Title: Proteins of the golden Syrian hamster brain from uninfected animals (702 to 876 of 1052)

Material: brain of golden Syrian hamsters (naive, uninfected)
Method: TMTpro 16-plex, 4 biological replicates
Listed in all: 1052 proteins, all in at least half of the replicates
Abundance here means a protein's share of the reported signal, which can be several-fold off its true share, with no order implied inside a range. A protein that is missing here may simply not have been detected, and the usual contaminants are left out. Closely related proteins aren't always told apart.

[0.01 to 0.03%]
Adenylate kinase 2, mitochondrial (AK2)
CaM kinase-like vesicle-associated protein (Camkv)
Chromobox 3 (Cbx3)
SAMM50 (CgPICR_000019)
CgPICR_000242
CgPICR_000936
CgPICR_000963
Dynein light chain roadblock (CgPICR_001214)
PEST proteolytic signal-containing nuclear protein (CgPICR_001960)
Annexin (CgPICR_002359)
CgPICR_002567
Complex I-B17 (CgPICR_003201)
CgPICR_003395
Flotillin (CgPICR_003490)
CgPICR_003950
Late endosomal/lysosomal adaptor and MAPK and MTOR activator 5 (CgPICR_003973)
ANK2 (CgPICR_004083)
HADH (CgPICR_004107)
Alcohol dehydrogenase 5 (CgPICR_004151)
Ras-related protein Rap-2 (CgPICR_004738)
Triosephosphate isomerase (CgPICR_005523)
CgPICR_005628
CgPICR_005773
TPD52 (CgPICR_006062)
cAMP-dependent protein kinase inhibitor (CgPICR_006068)
CgPICR_006465
F-actin-capping protein subunit alpha (CgPICR_006905)
CgPICR_007335
CgPICR_007738
CgPICR_007775
40S ribosomal protein S17 (CgPICR_009362)
CgPICR_009386
CgPICR_009393
Alpha-1,4 glucan phosphorylase (CgPICR_009456)
CgPICR_009515
CgPICR_009710
CgPICR_010510
Sulfhydryl oxidase (CgPICR_010519)
OXR1 (CgPICR_010708)
DNAJC6 (CgPICR_010841)
Receptor expression-enhancing protein (CgPICR_011068)
CgPICR_011575
CgPICR_012143
Endoplasmic reticulum resident protein 29 (CgPICR_012253)
60S ribosomal protein L6 (CgPICR_012258)
Small ubiquitin-related modifier (CgPICR_012325)
CgPICR_012502
Sorting nexin-3 (CgPICR_012618)
Cytochrome b-c1 complex subunit 6 (CgPICR_012747)
40S ribosomal protein S8 (CgPICR_012780)
CgPICR_013198
CgPICR_013317
60S ribosomal protein L4 (CgPICR_013628)
Mannose-6-phosphate isomerase (CgPICR_013696)
Sulfurtransferase (CgPICR_014986)
SRSF7 (CgPICR_015165)
Actin-related protein 2/3 complex subunit 5 (CgPICR_015356)
60S ribosomal protein L12 (CgPICR_015435)
Nucleoside-diphosphate kinase (CgPICR_015447)
Complex I-B16.6 (CgPICR_016145)
NADH dehydrogenase [ubiquinone] 1 alpha subcomplex subunit 8 (CgPICR_016510)
Coronin (CgPICR_016598)
CgPICR_016694
ATP-citrate synthase (CgPICR_016973)
Coronin (CgPICR_017705)
Angiotensin 1-10 (CgPICR_018094)
HNRNPL (CgPICR_018645)
CgPICR_018646
60S ribosomal protein L23 (CgPICR_018727)
Proteasome subunit beta (CgPICR_018732)
CgPICR_018905
USO1 (CgPICR_018953)
Tripeptidyl aminopeptidase (CgPICR_020310)
Protein tweety homolog (CgPICR_020700)
Protein kinase C (CgPICR_021112)
CgPICR_021138
CgPICR_021444
UMP-CMP kinase (CMPK1)
DnaJ (Hsp40) homolog, subfamily A, member 1 (Dnaja1)
EH domain-containing protein 1 (Ehd1)
Eukaryotic translation initiation factor 3 subunit G (EIF3G)
Glutamine synthetase (GLUL)
AP complex subunit beta (H671_1g1182)
Pyruvate kinase (H671_1g2487)
40S ribosomal protein S3 (H671_1g2607)
Patr class I histocompatibility antigen (H671_1g2996)
60S ribosomal protein L7-like protein (H671_1g3985)
Alpha-aminoadipic semialdehyde dehydrogenase (H671_2g6353)
Elongation factor 1-delta-like isoform 1 (H671_2g6374)
Deubiquitinating enzyme 14 (H671_2g6399)
Vacuolar protein sorting-associated protein 35 (H671_3g10061)
Cathepsin D (H671_3g9701)
Tropomyosin alpha-1 chain-like isoform 1 (H671_4g11605)
Equilibrative nucleoside transporter 4 (H671_4g12183)
Catenin beta-1 (H671_4g12847)
LisH domain and HEAT repeat-containing protein (H671_5g14808)
Actin-depolymerizing factor (H671_6g15713)
Heterogeneous nuclear ribonucleoprotein H2 isoform 2 (H671_7g18219)
Septin-4 isoform 1 (H671_7g18246)
Properdin (H671_xg19931)
3-hydroxyacyl-CoA dehydrogenase type-2 (H671_xg20529)
Cytochrome c oxidase subunit 4 isoform 1, mitochondrial (I79_000256)
Phosphoinositide phospholipase C (I79_000439)
Choline-specific glycerophosphodiester phosphodiesterase (I79_000717)
Oligodendrocyte-myelin glycoprotein (I79_001047)
Cytochrome c (I79_001600)
TOM1-like protein 2 (I79_001706)
Metavinculin (I79_002180)
Actin-related protein 2/3 complex subunit 4 (I79_002331)
Ras-related protein Rap-1b (I79_002677)
small monomeric GTPase (I79_004744)
Epidermal growth factor receptor substrate 15-like 1 (I79_005175)
Tight junction protein ZO-1 (I79_005485)
Centrosomal protein of 170 kDa (I79_005983)
Dipeptidyl aminopeptidase-like protein 6 (I79_006233)
Aldehyde dehydrogenase X, mitochondrial (I79_006277)
Calcium-dependent secretion activator 1 (I79_006353)
Ras-related protein Rab-5A (I79_006720)
Proteasome subunit beta (I79_007181)
Coiled-coil domain-containing protein 58 (I79_007455)
Solute carrier family 45 member 3 (I79_007596)
Leukotriene A-4 hydrolase (I79_007819)
Copine-6 (I79_008556)
Mitochondrial pyruvate carrier (I79_008836)
Delta-aminolevulinic acid dehydratase (I79_010261)
2-phospho-D-glycerate hydro-lyase (I79_010316)
Corrinoid adenosyltransferase (I79_010347)
C-terminal-binding protein 1 (I79_011104)
Endophilin-3-interacting protein (I79_011488)
Polymerase I and transcript release factor (I79_011714)
Histone H2A (I79_011871)
Amyloid-beta A4 protein (I79_011926)
Histone H1.5 (I79_012826)
SH3 and multiple ankyrin repeat domains protein 2 (I79_012961)
Bleomycin hydrolase (I79_013360)
Thioredoxin domain-containing protein 17 (I79_013736)
V-type proton ATPase subunit H (I79_013987)
Abl interactor 1 (I79_014053)
Cytoplasmic FMR1-interacting protein (I79_014098)
Phosphatidylinositol transfer protein alpha isoform (I79_014180)
Poly(RC)-binding protein 2 (I79_014816)
Protein kinase C and casein kinase substrate in neurons protein 2 (I79_015847)
Sickle tail protein (I79_016030)
Phytanoyl-CoA hydroxylase-interacting protein-like (I79_016929)
40S ribosomal protein S16 (I79_018893)
Aspartyl aminopeptidase (I79_018931)
Protein lin-7 homolog (I79_019060)
2-phospho-D-glycerate hydro-lyase (I79_019072)
40S ribosomal protein S12 (I79_019322)
Cysteine and histidine-rich domain-containing protein 1 (I79_019852)
Dynein light chain (I79_020279)
Charged multivesicular body protein 5 (I79_020617)
Pyruvate kinase (I79_020755)
OCIA domain-containing protein 1 (I79_022059)
Serine/threonine-protein phosphatase (I79_022515)
Glutathione transferase (I79_022519)
Helix-destabilizing protein (I79_022927)
SH3 and multiple ankyrin repeat domains protein 3 (I79_023173)
ATP synthase F(0) complex subunit B1, mitochondrial (I79_023568)
Peripherin (I79_024099)
Cytosolic acyl coenzyme A thioester hydrolase (I79_024146)
Glutaredoxin-3 (I79_024482)
Sodium channel subunit beta-2 (I79_024769)
Protein phosphatase methylesterase-1 (I79_025248)
palmitoyl-protein hydrolase (LOC100759021)
Acetyl-CoA acetyltransferase, cytosolic (LOC100760000)
Cytochrome c oxidase assembly factor 6 homolog (LOC100761903)
Dual specificity mitogen-activated protein kinase kinase 1 (MAP2K1)
Large ribosomal subunit protein bL12m (Mrpl12)
Membrane-associated progesterone receptor component 1 (Pgrmc1)
Pyridoxal phosphate homeostasis protein (PROSC)
Elongation factor 1-alpha (Q540F6)
Small ribosomal subunit protein eS4 (RPS4)
Serine--tRNA ligase, cytoplasmic (SARS1)
Thioredoxin, mitochondrial (Txn2)